Title: Danio rerio smad2 (Mothers against decapentaplegic homolog 2)

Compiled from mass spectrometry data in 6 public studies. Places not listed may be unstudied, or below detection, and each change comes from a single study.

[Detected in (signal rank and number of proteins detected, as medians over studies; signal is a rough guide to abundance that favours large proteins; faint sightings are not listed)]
- liver  rank 2200 of 5200 (1 study)
- atrium  rank 2800 of 5300 (1 study)
- ventricle  rank 3000 of 5000 (1 study)
- PAC2 cells  rank 3300 of 6400 (1 study)
- larva  rank 3600 of 6000 (1 study)
- sperm  rank 3200 of 4700 (1 study)
- embryo  rank 4900 of 7700 (1 study)